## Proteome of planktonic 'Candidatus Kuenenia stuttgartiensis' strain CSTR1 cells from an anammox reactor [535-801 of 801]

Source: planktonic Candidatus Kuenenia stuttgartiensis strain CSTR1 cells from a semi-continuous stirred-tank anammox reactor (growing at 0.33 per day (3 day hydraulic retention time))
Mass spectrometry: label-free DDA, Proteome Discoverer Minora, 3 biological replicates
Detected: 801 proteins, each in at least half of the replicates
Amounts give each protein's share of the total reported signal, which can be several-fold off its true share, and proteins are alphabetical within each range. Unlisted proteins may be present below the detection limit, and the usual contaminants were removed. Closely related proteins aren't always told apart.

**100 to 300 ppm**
hslV/htpO/clpQ/yiiC, peptidase component of the HslUV protease,
KsCSTR_15220, benzoyl-CoA reductase subunit BadG
KsCSTR_22140, RNA polymerase sigma-54 factor RpoN
KsCSTR_24880, YfdX protein
KsCSTR_28550, mannose-1-phosphate guanylyltransferase (GDP)
KsCSTR_33050, poly(Hydroxyalcanoate) granule associated protein (Phasin)
rnfG, ion-translocating oxidoreductase complex subunit G,

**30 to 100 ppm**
accA, acetyl-coenzyme A carboxylase carboxyl transferase subunit alpha,
alaS/act/ala-act/lovB/ala-a, alanyl-tRNA synthetase,
apbE, putative membrane associated lipoprotein involved in thiamine biosynthesis apbE,
aprB, putative adenylylsulfate reductase chain B,
argS, arginine-tRNA ligase,
aroC, chorismate synthase,
atpB, ATP synthase subunit a,
batC, aerotolerance regulator BatC,
bfmBB, lipoamide acyltransferase component of branched-chain alpha-keto acid dehydrogenase complex,
CbaC, putative 1-carboxy-3-chloro-3,4-dihydroxycyclohexa-1, 5-diene dehydrogenase,
cimA, (R)-citramalate synthase,
cysE, serine acetyltransferase,
cysK/cysZ, cysteine synthase A, O-acetylserine sulfhydrolase A subunit,
dapB, 4-hydroxy-tetrahydrodipicolinate reductase,
ddlB/ddl, D-alanine:D-alanine ligase,
divK, polar-differentiation response regulator DivK,
dnaC, replicative DNA helicase,
dpm, putative dolichyl-phosphate mannosyltransferase,
dsbD, cytochrome c-type biogenesis protein DsbD, protein-disulfide reductase,
efp, elongation factor P,
era
ffh, signal recognition particle (SRP) component with 4.5S RNA (ffs),
fprA, flavo-diiron protein FprA1,
gabD, putative succinate-semialdehyde dehydrogenase
glgP/glgY, glycogen phosphorylase,
gmd/yefA/yefN, GDP-D-mannose dehydratase, NAD(P)-binding,
gpgS, glucosyl-3-phosphoglycerate synthase,
hemA, glutamyl-tRNA reductase,
hisD, bifunctional histidinal dehydrogenase and histidinol dehydrogenase,
hldE, D-beta-D-heptose 7-phosphate kinase / D-beta-D-heptose 1-phosphate adenylyltransferase,
hmp, 3-ketosteroid-9-alpha-hydroxylase reductase subunit,
hndA, NADP-reducing hydrogenase subunit HndA,
htpX, protease HtpX homolog,
iscU/nifU/yfhN, scaffold protein,
ispE, 4-diphosphocytidyl-2-C-methyl-D-erythritol kinase,
krtA, potassium uptake system protein KrtA,
KsCSTR_00720, cupin domain protein
KsCSTR_00910, 2-oxoglutarate oxidoreductase, beta subunit
KsCSTR_01580, Nucleotide-binding protein KsCSTR_01580
KsCSTR_02880, rubredoxin
KsCSTR_03120, putative diguanylate cyclase
KsCSTR_03350, Uncharacterized protein
KsCSTR_04120, hypothetical protein
KsCSTR_05620, HEAT repeat domain-containing protein
KsCSTR_05650, dTDP-glucose 4,6-dehydratase
KsCSTR_06050, Putative iron sulfur protein
KsCSTR_07430, putative uncharacterized ABC transporter ATP-binding protein YdiF
KsCSTR_07630, UPF0434 protein KsCSTR_07630
KsCSTR_07980, selenate reductase assembly chaperone protein
KsCSTR_08240, lipid A export ATP-binding/permease protein MsbA
KsCSTR_09390, ribose 5-phosphate isomerase B
KsCSTR_09420, exported protein
KsCSTR_10280, cytochrome c
KsCSTR_10680, Peptidase MA-like domain-containing protein
KsCSTR_10690, Putative membrane protein
KsCSTR_11510, YbbR-like protein
KsCSTR_11550, Lipopolysaccharide-assembly
KsCSTR_11940, BON domain-containing protein
KsCSTR_12350, Uncharacterized protein
KsCSTR_12500, Tetratricopeptide repeat protein
KsCSTR_12560, iron-sulfur cluster-binding protein
KsCSTR_12710, putative RNA-directed DNA polymerase
KsCSTR_12890, dimethyladenosine transferase
KsCSTR_13170, similar to AcrA family multidrug efflux protein
KsCSTR_13280, Uncharacterized protein
KsCSTR_14020, putative protein-tyrosine-phosphatase
KsCSTR_14620, hypothetical protein
KsCSTR_14870, putative transcriptional regulatory protein Dhaf_3629
KsCSTR_15690, AsmA-like C-terminal domain-containing protein
KsCSTR_15700, acetate-CoA ligase
KsCSTR_16820, coenzyme PQQ synthesis protein D
KsCSTR_17340, putative deoxyribonuclease YcfH / radical SAM domain protein
KsCSTR_17730, Lipoprotein
KsCSTR_17810, cytosine deaminase
KsCSTR_17890, strongly similar to ABC transporter ATP-binding protein
KsCSTR_19040, calcium binding protein
KsCSTR_19140, Uncharacterized protein
KsCSTR_19150, DUF58 domain-containing protein
KsCSTR_19860, Penicillin-binding protein activator LpoB
KsCSTR_20850, Carboxymuconolactone decarboxylase-like domain-containing protein
KsCSTR_22110, DNA polymerase III subunits gamma and tau
KsCSTR_22260, hemerythrin HHE cation binding domain protein
KsCSTR_22300, Putative regulatory protein FmdB zinc ribbon domain-containing protein
KsCSTR_22480, Retropepsin-like aspartic endopeptidase domain-containing protein
KsCSTR_22490, Putative membrane protein
KsCSTR_23830, putative sirohydrochlorin cobaltochelatase
KsCSTR_24360, hypothetical protein similar to MoxR-like ATPase
KsCSTR_24740, Uncharacterized protein
KsCSTR_25750, PemK-like protein
KsCSTR_26570, phosphatidylinositol 3- and 4-kinase
KsCSTR_27380, exported protein
KsCSTR_27570, putative bacteriochlorophyllide d C-8(2)-methyltransferase
KsCSTR_27590, 3-oxoacyl-(acyl-carrier-protein) synthase, KASII
KsCSTR_27610, putative kinesin light chain KLC
KsCSTR_28560, putative gluconeogenesis factor
KsCSTR_29720, DsrE/DsrF-like family protein
KsCSTR_30800, putative nitrate reductase
KsCSTR_30960, Coiled coil domain-containing protein
KsCSTR_31240, Pseudouridine synthase
KsCSTR_31370, exonuclease SbcC
KsCSTR_31700, Uncharacterized protein
KsCSTR_32790, TIGR04255 family protein
KsCSTR_33000, pyruvate kinase
KsCSTR_33470, putative diguanylate cyclase
KsCSTR_33480, Nitroreductase domain-containing protein
KsCSTR_33600, Putative membrane protein
KsCSTR_34440, LamG-like jellyroll fold domain-containing protein
KsCSTR_34600, Methyltransferase type 11 domain-containing protein
KsCSTR_34630, asparagine synthetase (glutamine-hydrolyzing)
KsCSTR_34640, putative galactoside O-acetyltransferase
KsCSTR_34680, Aminoglycoside phosphotransferase domain-containing protein
KsCSTR_34690, Methyltransferase type 11 domain-containing protein
KsCSTR_34720, transport permease protein
KsCSTR_34760, putative C-methyltransferase NovU
KsCSTR_34860, Methyltransferase type 11 domain-containing protein
KsCSTR_34950, D,D-heptose 7-phosphate kinase
KsCSTR_35080, Glycosyltransferase 2-like domain-containing protein
KsCSTR_35110, capsule polysaccharide export protein
KsCSTR_35540, prephenate dehydrogenase
KsCSTR_35950, Putative (Diheme) protein
KsCSTR_35960, Cna protein B-type domain protein
KsCSTR_36120, Cyclase
KsCSTR_37310, Polymerase/histidinol phosphatase N-terminal domain-containing protein
KsCSTR_37630, branched-chain alpha-keto acid dehydrogenase, E1 component, alpha subunit
KsCSTR_38030, Calcineurin-like phosphoesterase domain-containing protein
KsCSTR_38110, Helicase
KsCSTR_38690, DUF5666 domain-containing protein
KsCSTR_39260, DUF1015 domain-containing protein
KsCSTR_39560, eukaryotic translation initiation factor 3 110 kDa subunit
KsCSTR_40180, Rubrerythrin diiron-binding domain-containing protein
KsCSTR_40860, Cupin type-2 domain-containing protein
KsCSTR_41060, MEMO1 family protein
KsCSTR_41130, DUF1611 domain-containing protein
KsCSTR_41490, signal transduction histidine kinase CheA
KsCSTR_41550, HD-GYP domain-containing protein
KsCSTR_41640, PPC domain-containing protein
KsCSTR_42090, exported protein
KsCSTR_42360, Uncharacterized protein
KsCSTR_42880, Putative membrane protein
KsCSTR_43230, DUF4438 domain-containing protein
KsCSTR_44470, methyltransferase
KsCSTR_45790, universal stress protein
KsCSTR_46270, Uncharacterized protein
KsCSTR_46330, 1-acyl-sn-glycerol-3-phosphate acyltransferase
KsCSTR_46520, Uncharacterized protein
KsCSTR_46530, Uncharacterized protein
KsCSTR_46720, zinc ribbon domain protein
KsCSTR_47440, Uncharacterized protein
KsCSTR_47660, putative aspartate transaminase
KsCSTR_47690, HicB-like antitoxin of toxin-antitoxin system domain-containing protein
KsCSTR_48160, metallo-beta-lactamase family protein, RNA-specific
KsCSTR_48460, Rubrerythrin diiron-binding domain-containing protein
KsCSTR_48640, exported protein
lepA, GTP-binding membrane protein,
leuA, 2-isopropylmalate synthase,
leuB, 3-isopropylmalate dehydrogenase,
leuS, leucine-tRNA ligase,
mcsB, protein-arginine kinase,
metG, methionine-tRNA ligase,
miaB, tRNA-2-methylthio-N(6)-dimethylallyladenosine synthase,
mtnP, S-methyl-5'-thioadenosine phosphorylase,
murA, UDP-N-acetylglucosamine 1-carboxyvinyltransferase,
nadK, NAD kinase,
nodH, putative sulfotransferase NodH,
nqrB, Na(+)-translocating NADH-quinone reductase subunit B,
nqrE, Na(+)-translocating NADH-quinone reductasesubunit E,
nusB, transcription antitermination protein NusB,
oleE, putative dehydratase OleE,
pabA, aminodeoxychorismate synthase, subunit II,
pepP, putative Xaa-Pro aminopeptidase (X-Pro aminopeptidase aminopeptidase P II),
polX, DNA polymerase type-X / 3'-5' exodeoxyribonuclease,
prfA, peptide chain release factor 1,
pulD, putative general secretion pathway protein D,
purF, amidophosphoribosyltransferase,
purL, phosphoribosylformylglycinamidine synthase subunit PurL,
pyc, pyruvate carboxylase,
pyrE, orotate phosphoribosyltransferase,
pyrF, orotidine 5'-phosphate decarboxylase,
pyrG, CTP synthetase,
pyrH/smbA/umk, uridylate kinase,
rfbB, phosphomannomutase,
rhlE, RNA helicase,
ribBA, 3,4-dihydroxy-2-butanone 4-phosphate synthase / GTP cyclohydrolase-2,
rnr, ribonuclease R,
rpe, ribulose-phosphate 3-epimerase,
rtcB, tRNA-splicing ligase RtcB,
secG, protein-export membrane protein SecG,
serS, serine-tRNA ligase,
sigA, RNA polymerase sigma factor SigA,
sigH, ECF RNA polymerase sigma factor SigH,
trim, putative T-cell receptor interacting molecule (TRIM),
trpA, tryptophan synthase alpha chain,
trpC, indole-3-glycerol phosphate synthase,
trpS, tryptophan-tRNA ligase,
trxB, thioredoxin reductase,
valS, valine-tRNA ligase,
yceI, YceI family protein,
ydgH, membrane protein YdgH,

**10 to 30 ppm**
atoC, acetoacetate metabolism regulatory protein AtoC,
cas1, CRISPR-associated endonuclease Cas1 2,
cpsA, thermostable carboxypeptidase 1,
cysQ, 3'(2'),5'-bisphosphate nucleotidase CysQ,
degP, putative serine proteinase DegP,
dxr/ispC/yaeM, 1-deoxy-D-xylulose 5-phosphate reductoisomerase,
fabD/tpfA/tfpA, malonyl-CoA-[acyl-carrier-protein] transacylase,
FadH, putative 2,4-dieonyl-CoA reductase, FMN-linked,
feoB, putative ferrous iron transport protein B (GTP binding),
fmt, methionyl-tRNA formyltransferase,
glpQ, putative glycerophosphodiester phosphodiesterase,
glyS, glycine-tRNA ligase beta subunit,
kdsD/yrbH, D-arabinose 5-phosphate isomerase,
KsCSTR_02480, pEK499-p136 HEPN domain-containing protein
KsCSTR_03180, histidine kinase
KsCSTR_04680, 7,8-dihydroneopterin aldolase
KsCSTR_04690, FolM Alternative dihydrofolate reductase 1
KsCSTR_04700, GTP cyclohydrolase I type 1
KsCSTR_09240, DUF86 domain-containing protein
KsCSTR_14430, putative glutamate dehydrogenase (NAD(P)(+))
KsCSTR_14670, Glycoside hydrolase family 57 N-terminal domain-containing protein
KsCSTR_14720, trehalose synthase
KsCSTR_14880, Uncharacterized protein
KsCSTR_17130, putative two component response regulator
KsCSTR_18970, putative histidine kinase
KsCSTR_19320, Organic solvent tolerance-like N-terminal domain-containing protein
KsCSTR_19800, Putative membrane protein
KsCSTR_27190, Uncharacterized protein
KsCSTR_27670, Putative membrane protein
KsCSTR_27710, hypothetical protein
KsCSTR_31500, glycogen phosphorylase
KsCSTR_32450, Protein kinase domain-containing protein
KsCSTR_34590, putative colanic acid biosynthesis glycosyltransferase WcaL
KsCSTR_34960, putative mannose-1-phosphate guanylyltransferase
KsCSTR_35400, flagellar protein FliL
KsCSTR_36590, Uncharacterized protein
KsCSTR_36770, Uncharacterized protein
KsCSTR_37360, 2-oxoglutarate oxidoreductase, alpha subunit
KsCSTR_37370, 2-oxoacid:ferredoxin oxidoreductase subunit beta
KsCSTR_38700, MMPL family protein
KsCSTR_38870, Type I phosphodiesterase / nucleotide pyrophosphatase
KsCSTR_39700, putative thyroid hormone sulfotransferase
KsCSTR_41140, glycine cleavage system H protein
KsCSTR_41300, hypothetical protein
KsCSTR_41390, exported protein
KsCSTR_46350, HtrA protease/chaperone protein
KsCSTR_46460, putative phosphoglycolate phosphatase
KsCSTR_49020, Apolipoprotein A1/A4/E domain protein
KsCSTR_49440, CheW-like domain-containing protein
MmcK, strongly similar to cytochrome p450 hydroxylase MmcK,
mutS, DNA mismatch repair protein MutS,
nnrE, NAD(P)H-hydrate epimerase,
nuoCD/nuoC/nuoD, NADH:ubiquinone oxidoreductase, subunit C,D,
nuoI, NADH:ubiquinone oxidoreductase, subunit I,
ptsN, putative nitrogen regulatory bacterial protein IIA,
suhB, inositol-1-monophosphatase,
uap, putative UDP-N-acetylglucosamine pyrophosphorylase,
yecS, inner membrane amino-acid ABC transporter permease protein YecS,
zraR, transcriptional regulatory protein ZraR,

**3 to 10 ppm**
KsCSTR_19830, putative diguanylate cyclase
nox, putative pyridine nucleotide-disulphide oxidoreductase,
NtrB, putative histidine kinase,